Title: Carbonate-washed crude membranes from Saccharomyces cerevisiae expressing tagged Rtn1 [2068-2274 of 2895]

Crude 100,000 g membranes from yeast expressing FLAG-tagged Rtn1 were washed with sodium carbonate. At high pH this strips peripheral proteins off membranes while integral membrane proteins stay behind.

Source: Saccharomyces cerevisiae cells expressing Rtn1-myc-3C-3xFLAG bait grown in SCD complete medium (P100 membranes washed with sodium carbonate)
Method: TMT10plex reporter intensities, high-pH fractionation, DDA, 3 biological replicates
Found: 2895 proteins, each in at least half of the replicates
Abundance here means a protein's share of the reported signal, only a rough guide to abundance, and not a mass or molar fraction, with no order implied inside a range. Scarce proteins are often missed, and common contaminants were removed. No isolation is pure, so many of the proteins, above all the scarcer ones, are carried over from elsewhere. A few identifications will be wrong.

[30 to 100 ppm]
AEP2 – ATPase expression protein 2, mitochondrial [P22136]: annotated in: mitochondrion
AGC1 – Mitochondrial aspartate-glutamate transporter AGC1 [Q12482]: annotated in: mitochondrion
AIF1 – Apoptosis-inducing factor 1 [P52923]: annotated in: mitochondrion and nucleus
AIM19 – Altered inheritance of mitochondria protein 19, mitochondrial [P40502]: annotated in: mitochondrion
AIM39 – Altered inheritance of mitochondria protein 39, mitochondrial [Q08223]: annotated in: mitochondrion
ALG13 – UDP-N-acetylglucosamine transferase subunit ALG13 [P53178]: annotated in: endoplasmic reticulum
ARG2 – Amino-acid acetyltransferase, mitochondrial [P40360]: annotated in: mitochondrion
ARK1 – Actin-regulating kinase 1 [P53974]: annotated in: cytoplasm and cytoskeleton
ARP8 – Actin-like protein ARP8 [Q12386]: annotated in: nucleus and cytoplasm
ATG11 – Autophagy-related protein 11 [Q12527]: annotated in: preautophagosomal structure membrane and vacuole
ATG9 – Autophagy-related protein 9 [Q12142]: annotated in: preautophagosomal structure membrane and cytoplasmic vesicle membrane
ATP12 – Protein ATP12, mitochondrial [P22135]: annotated in: mitochondrion
ATX2 – Metal homeostasis factor ATX2 [Q12067]: annotated in: Golgi
AVL9 – Late secretory pathway protein AVL9 [Q12500]: annotated in: cytoplasm
AVO1 – Target of rapamycin complex 2 subunit AVO1 [Q08236]: annotated in: cell membrane and vacuole
AVT7 – Vacuolar amino acid transporter 7 [P40501]: annotated in: vacuole
BCD1 – Box C/D snoRNA protein 1 [P38772]: annotated in: nucleus
BCH1 – Protein BCH1 [Q05029]: annotated in: Golgi
BDF2 – Bromodomain-containing factor 2 [Q07442]: annotated in: cytoplasm and nucleus
BPH1 – Beige protein homolog 1 [P25356]: annotated in: cytoplasm and membrane
BRE2 – COMPASS component BRE2 [P43132]: annotated in: nucleus and chromosome
BUD7 – Bud site selection protein 7 [Q08754]: annotated in: Golgi
CBP2 – Cytochrome B pre-mRNA-processing protein 2 [P03874]: annotated in: mitochondrion
CDC15 – Cell division control protein 15 [P27636]: annotated in: cytoplasm and cytoskeleton
CDC34 – Ubiquitin-conjugating enzyme E2-34 kDa [P14682]: annotated in: cytoplasm and nucleus
CEG1 – mRNA-capping enzyme subunit alpha [Q01159]: annotated in: nucleus
CGR1 – rRNA-processing protein CGR1 [P53188]: annotated in: nucleus and nucleolus
CHO1 – CDP-diacylglycerol--serine O-phosphatidyltransferase [P08456]: annotated in: microsome membrane and endoplasmic reticulum
CNM67 – Chaotic nuclear migration protein 67 [P53865]: annotated in: cytoplasm and cytoskeleton
COX12 – Cytochrome c oxidase subunit 12, mitochondrial [Q01519]: annotated in: mitochondrion
CSN12 – Cop9 signalosome complex subunit 12 [P47130]: annotated in: cytoplasm and nucleus
CST6 – ATF/CREB activator 2 [P40535]: annotated in: nucleus
CTR86 – Ataxin-10 homolog [P25355]: annotated in: cytoplasm
CUE4 – CUE domain-containing protein CUE4 [Q04201]: annotated in: cytoplasm and endoplasmic reticulum
DCD1 – Deoxycytidylate deaminase [P06773]
DIG1 – Down-regulator of invasive growth 1 [Q03063]: annotated in: nucleus
DPH1 – 2-(3-amino-3-carboxypropyl)histidine synthase subunit 1 [P40487]: annotated in: cytoplasm
DSF2 – Protein DSF2 [P38213]
DYN2 – Dynein light chain 1, cytoplasmic [Q02647]: annotated in: cytoplasm and cytoskeleton
EAF3 – Chromatin modification-related protein EAF3 [Q12432]: annotated in: nucleus
ECM31 – 3-methyl-2-oxobutanoate hydroxymethyltransferase [P38122]
EFG1 – rRNA-processing protein EFG1 [Q3E705]: annotated in: nucleus and nucleolus
EFM4 – Protein-lysine N-methyltransferase EFM4 [P40516]: annotated in: cytoplasm
ELP4 – Elongator complex protein 4 [Q02884]: annotated in: cytoplasm and nucleus
EOS1 – N-glycosylation protein EOS1 [P53938]: annotated in: endoplasmic reticulum
ERD1 – Protein ERD1 [P16151]: annotated in: endoplasmic reticulum
ERG7 – Lanosterol synthase ERG7 [P38604]: annotated in: lipid droplet and endoplasmic reticulum
ETP1 – RING finger protein ETP1 [P38748]: annotated in: cytoplasm
FBP26 – Fructose-2,6-bisphosphatase [P32604]
FCY2 – Purine-cytosine permease FCY2 [P17064]: annotated in: membrane
FKH1 – Fork head protein homolog 1 [P40466]: annotated in: nucleus and cytoplasm
FRK1 – Fatty acyl-CoA synthetase and RNA processing-associated kinase 1 [Q03002]: annotated in: cytoplasm
GAA1 – GPI transamidase component GAA1 [P39012]: annotated in: endoplasmic reticulum
GAL83 – SNF1 protein kinase subunit beta-3 [Q04739]: annotated in: cytoplasm and nucleus
GET4 – Golgi to ER traffic protein 4 [Q12125]: annotated in: cytoplasm
GIS1 – Transcriptional activator/repressor GIS1 [Q03833]: annotated in: nucleus
GIS4 – Protein GIS4 [Q04233]: annotated in: cytoplasm
GLE1 – mRNA export factor GLE1 [Q12315]: annotated in: nucleus and nuclear pore complex
GPB2 – Guanine nucleotide-binding protein subunit beta 2 [P39717]: annotated in: cytoplasm and mitochondrion
GYP1 – GTPase-activating protein GYP1 [Q08484]: annotated in: Golgi
HBS1 – Elongation factor 1 alpha-like protein [P32769]: annotated in: cytoplasm
HDA1 – Histone deacetylase HDA1 [P53973]: annotated in: nucleus
HFA1 – Acetyl-CoA carboxylase, mitochondrial [P32874]: annotated in: mitochondrion
HSE1 – Class E vacuolar protein-sorting machinery protein HSE1 [P38753]: annotated in: endosome membrane
HXT4 – Low-affinity glucose transporter HXT4 [P32467]: annotated in: cell membrane
IES1 – Ino eighty subunit 1 [P43579]: annotated in: nucleus
INP51 – Phosphatidylinositol 4,5-bisphosphate 5-phosphatase INP51 [P40559]: annotated in: cytoplasm and cytoskeleton
IOC2 – ISWI one complex protein 2 [Q12072]: annotated in: nucleus
IQG1 – Ras GTPase-activating-like protein IQG1 [Q12280]: annotated in: bud neck
ISA1 – Iron-sulfur assembly protein 1 [Q07821]: annotated in: mitochondrion
JNM1 – Nuclear migration protein JNM1 [P36224]: annotated in: cytoplasm and cytoskeleton
JSN1 – Protein JSN1 [P47135]
KAP104 – Importin subunit beta-2 [P38217]: annotated in: cytoplasm and nucleus
KAP114 – Importin subunit beta-5 [P53067]: annotated in: cytoplasm and nucleus
KAR3 – Kinesin-like protein KAR3 [P17119]: annotated in: cytoplasm and cytoskeleton
KIP1 – Kinesin-like protein KIP1 [P28742]: annotated in: cytoplasm and cytoskeleton
KIP3 – Kinesin-like protein KIP3 [P53086]: annotated in: cytoplasm and cytoskeleton
KRR1 – KRR1 small subunit processome component [P25586]: annotated in: nucleus and nucleolus
KTI12 – Protein KTI12 [P34253]: annotated in: cytoplasm and nucleus
LDB19 – Protein LDB19 [Q12502]: annotated in: cytoplasm and Golgi
LIP5 – Lipoyl synthase, mitochondrial [P32875]: annotated in: mitochondrion
LPL1 – Lipid droplet phospholipase 1 [Q08448]: annotated in: lipid droplet and membrane
MAD2 – Mitotic spindle checkpoint component MAD2 [P40958]: annotated in: nucleus
MAG2 – E3 ubiquitin-protein ligase MAG2 [Q06436]: annotated in: cytoplasm
MCD1 – Sister chromatid cohesion protein 1 [Q12158]: annotated in: nucleus and chromosome
MCM7 – DNA replication licensing factor MCM7 [P38132]: annotated in: cytoplasm and nucleus
MDJ2 – Mitochondrial DnaJ homolog 2 [P42834]: annotated in: mitochondrion
MLF3 – Protein MLF3 [P32047]: annotated in: cytoplasm
MNT2 – Alpha-1,3-mannosyltransferase MNT2 [P53059]: annotated in: Golgi
MPD1 – Protein disulfide-isomerase MPD1 [Q12404]: annotated in: endoplasmic reticulum
MPO1 – 2-hydroxy-palmitic acid dioxygenase MPO1 [P25338]: annotated in: endoplasmic reticulum
MPT5 – Suppressor protein MPT5 [P39016]: annotated in: cytoplasm
MRP1 – Small ribosomal subunit protein mS43 [P10662]: annotated in: mitochondrion
MSC2 – Probable zinc transporter MSC2 [Q03455]: annotated in: endoplasmic reticulum and nucleus
MXR1 – Peptide methionine sulfoxide reductase [P40029]
NBP1 – NAP1-binding protein [P52919]
NMA1 – Nicotinamide/nicotinic acid mononucleotide adenylyltransferase 1 [Q06178]: annotated in: cytoplasm and nucleus
NMD5 – Nonsense-mediated mRNA decay protein 5 [P46970]: annotated in: nucleus and cytoplasm
NUP85 – Nucleoporin NUP85 [P46673]: annotated in: nucleus and nuclear pore complex
OGG1 – N-glycosylase/DNA lyase [P53397]: annotated in: nucleus
ORC4 – Origin recognition complex subunit 4 [P54791]: annotated in: nucleus
ORM2 – Protein ORM2 [Q06144]: annotated in: endoplasmic reticulum
ORT1 – Mitochondrial ornithine transporter 1 [Q12375]: annotated in: mitochondrion
PAP1 – Poly(A) polymerase [P29468]: annotated in: nucleus
PAP2 – Poly(A) RNA polymerase protein 2 [P53632]: annotated in: nucleus
PDC2 – Protein PDC2 [P32896]
PEX5 – Peroxisomal targeting signal receptor [P35056]: annotated in: cytoplasm and cytosol
PHO23 – Transcriptional regulatory protein PHO23 [P50947]: annotated in: nucleus
PIF1 – ATP-dependent DNA helicase PIF1 [P07271]: annotated in: nucleus and nucleolus
PIH1 – Protein interacting with Hsp90 1 [P38768]: annotated in: cytoplasm and nucleus
PKH2 – Serine/threonine-protein kinase PKH2 [Q12236]: annotated in: nucleus and cytoplasm
PNG1 – Peptide-N(4)-(N-acetyl-beta-glucosaminyl)asparagine amidase [Q02890]: annotated in: cytoplasm and nucleus
POP4 – RNases MRP/P 32.9 kDa subunit [P38336]: annotated in: nucleus
POR2 – Non-selective voltage-gated ion channel 2 [P40478]: annotated in: mitochondrion
POS5 – NADH kinase POS5, mitochondrial [Q06892]: annotated in: mitochondrion
PPH21 – Serine/threonine-protein phosphatase PP2A-1 catalytic subunit [P23594]
PPZ1 – Serine/threonine-protein phosphatase PP-Z1 [P26570]
PPZ2 – Serine/threonine-protein phosphatase PP-Z2 [P33329]
PRE1 – Proteasome subunit beta type-4 [P22141]: annotated in: cytoplasm and nucleus
PRE10 – Probable proteasome subunit alpha type-7 [P21242]: annotated in: cytoplasm and nucleus
PRP39 – Pre-mRNA-processing factor 39 [P39682]: annotated in: nucleus
PSD2 – Phosphatidylserine decarboxylase proenzyme 2 [P53037]: annotated in: Golgi and endosome membrane
PSP1 – Protein PSP1 [P50896]: annotated in: cytoplasm and mitochondrion
PST1 – Cell wall mannoprotein PST1 [Q12355]: annotated in: cell membrane and secreted
PTI1 – Protein PTI1 [P39927]: annotated in: nucleus
PTK1 – Serine/threonine-protein kinase PTK1/STK1 [P36002]
PUF2 – mRNA-binding protein PUF2 [Q12221]: annotated in: cytoplasm
PXL1 – Paxillin-like protein 1 [P36166]
QCR6 – Cytochrome b-c1 complex subunit 6, mitochondrial [P00127]: annotated in: mitochondrion
RAX2 – Bud site selection protein RAX2 [Q12465]: annotated in: cell membrane and bud neck
RCL1 – rRNA processing protein RCL1 [Q08096]: annotated in: nucleus and nucleolus
RCR2 – Protein RCR2 [Q03446]: annotated in: membrane
RDS3 – Pre-mRNA-splicing factor RDS3 [Q06835]: annotated in: nucleus
RGA1 – Rho-type GTPase-activating protein 1 [P39083]
RGP1 – Guanine nucleotide exchange factor subunit RGP1 [P16664]: annotated in: Golgi
RIM20 – pH-response regulator protein palA/RIM20 [Q12033]: annotated in: cytoplasm and nucleus
RME1 – Zinc finger protein RME1 [P32338]: annotated in: nucleus
RNH70 – RNA exonuclease 1 [P53331]: annotated in: nucleus
ROD1 – Protein ROD1 [Q02805]: annotated in: membrane
RPI1 – Negative RAS protein regulator protein [P23250]: annotated in: nucleus
RPL8B – Large ribosomal subunit protein eL8B [P29453]: annotated in: cytoplasm
RPS30A – Small ribosomal subunit protein eS30A [P0CX33]: annotated in: cytoplasm
RRP36 – rRNA biogenesis protein RRP36 [Q12481]: annotated in: nucleus and nucleolus
RSA1 – Ribosome assembly 1 protein [Q08932]: annotated in: nucleus
RSC6 – Chromatin structure-remodeling complex protein RSC6 [P25632]: annotated in: nucleus
RSM7 – Small ribosomal subunit protein uS7m [P47150]: annotated in: mitochondrion
RTG2 – Retrograde regulation protein 2 [P32608]
RTT102 – Regulator of Ty1 transposition protein 102 [P53330]: annotated in: nucleus
RTT106 – Histone chaperone RTT106 [P40161]: annotated in: nucleus and chromosome
SAC3 – Nuclear mRNA export protein SAC3 [P46674]: annotated in: nucleus
SAS3 – Histone acetyltransferase SAS3 [P34218]: annotated in: nucleus
SEF1 – Putative transcription factor SEF1 [P34228]: annotated in: nucleus
SEI1 – Seipin [Q06058]: annotated in: endoplasmic reticulum
SEN34 – tRNA-splicing endonuclease subunit SEN34 [P39707]: annotated in: nucleus and endomembrane system
SFL1 – Flocculation suppression protein [P20134]: annotated in: nucleus
SGF29 – SAGA complex subunit SGF29 [P25554]: annotated in: nucleus
SHQ1 – Protein SHQ1 [P40486]: annotated in: nucleus
SLM2 – Phosphatidylinositol 4,5-bisphosphate-binding protein SLM2 [P53955]: annotated in: cell membrane
SLM4 – Protein SLM4 [P38247]: annotated in: vacuole
SNT1 – Probable DNA-binding protein SNT1 [P25357]: annotated in: nucleus
SNU71 – U1 small nuclear ribonucleoprotein component SNU71 [P53207]: annotated in: cytoplasm and nucleus
SOK1 – Protein SOK1 [P40317]: annotated in: nucleus
SSF1 – Ribosome biogenesis protein SSF1 [P38789]: annotated in: nucleus and nucleolus
SSL1 – General transcription and DNA repair factor IIH subunit SSL1 [Q04673]: annotated in: nucleus
STE14 – Protein-S-isoprenylcysteine O-methyltransferase [P32584]: annotated in: endoplasmic reticulum
STP22 – Suppressor protein STP22 of temperature-sensitive alpha-factor receptor and arginine permease [P25604]: annotated in: cytoplasm and endosome
SWI4 – Regulatory protein SWI4 [P25302]
SWP82 – SWI/SNF global transcription activator complex subunit SWP82 [P43554]: annotated in: nucleus
SXM1 – Importin beta SMX1 [Q04175]: annotated in: cytoplasm and nucleus
SYT1 – Arf guanine nucleotide exchange factor SYT1 [Q06836]: annotated in: cytoplasm
TCO89 – Target of rapamycin complex 1 subunit TCO89 [Q08921]: annotated in: cell membrane and vacuole
TFA1 – Transcription initiation factor IIE subunit alpha [P36100]: annotated in: nucleus
TFB4 – General transcription and DNA repair factor IIH subunit TFB4 [Q12004]: annotated in: nucleus
THP3 – Protein THP3 [Q12049]: annotated in: nucleus
TIF6 – Eukaryotic translation initiation factor 6 [Q12522]: annotated in: cytoplasm and nucleus
TIP41 – Type 2A phosphatase activator TIP41 [Q12199]: annotated in: cytoplasm and nucleus
TRI1 – Protein TRI1 [Q05024]: annotated in: cytoplasm and nucleus
TUB4 – Tubulin gamma chain [P53378]: annotated in: cytoplasm and cytoskeleton
UIP3 – ULP1-interacting protein 3 [P39547]: annotated in: nucleus and cell membrane
UIP5 – Protein UIP5 [P36137]: annotated in: nucleus
UTP18 – U3 small nucleolar RNA-associated protein 18 [P40362]: annotated in: nucleus and nucleolus
UTP25 – U3 small nucleolar RNA-associated protein 25 [P40498]: annotated in: nucleus and nucleolus
VAM6 – Vacuolar morphogenesis protein 6 [Q07468]: annotated in: vacuole
VBA1 – Vacuolar basic amino acid transporter 1 [Q04301]: annotated in: vacuole
VPS30 – Vacuolar protein sorting-associated protein 30 [Q02948]: annotated in: endosome membrane and vacuole
VPS34 – Phosphatidylinositol 3-kinase VPS34 [P22543]: annotated in: Golgi and endosome membrane
VPS9 – Vacuolar protein sorting-associated protein 9 [P54787]: annotated in: cytoplasm
WAR1 – Weak acid resistance protein 1 [Q03631]: annotated in: nucleus
WSC4 – Cell wall integrity and stress response component 4 [P38739]: annotated in: membrane
YAF9 – Protein AF-9 homolog [P53930]: annotated in: cytoplasm and nucleus
YBL086C – Uncharacterized protein YBL086C [P38177]
YCS4 – Condensin complex subunit 1 [Q06156]: annotated in: nucleus and chromosome
YDR338C – Uncharacterized transporter YDR338C [Q05497]: annotated in: membrane
YDR415C – Probable aminopeptidase YDR415C [Q04033]
YER134C – Putative magnesium-dependent phosphatase YER134C [P40081]: annotated in: cytoplasm and nucleus
YGL114W – Putative oligopeptide transporter YGL114W [P53134]: annotated in: membrane
YIL067C – Uncharacterized protein YIL067C [P40514]: annotated in: vacuole
YKL069W – Free methionine-R-sulfoxide reductase [P36088]: annotated in: cytoplasm and nucleus
YMR130W – Uncharacterized protein YMR130W [Q04223]
YNL035C – Uncharacterized WD repeat-containing protein YNL035C [P53962]
YNL193W – Uncharacterized protein YNL193W [P53870]
YNL194C – Uncharacterized plasma membrane protein YNL194C [P40169]: annotated in: cell membrane
YNR048W – Phospholipid-transporting ATPase accessory subunit CRF1 [P53740]: annotated in: Golgi
YOL107W – Transmembrane protein 115 homolog [Q12239]: annotated in: Golgi
YPC1 – Alkaline ceramidase YPC1 [P38298]: annotated in: endoplasmic reticulum
YPR022C – Zinc finger protein YPR022C [Q12139]: annotated in: cytoplasm and nucleus
YPR084W – Uncharacterized protein YPR084W [Q06821]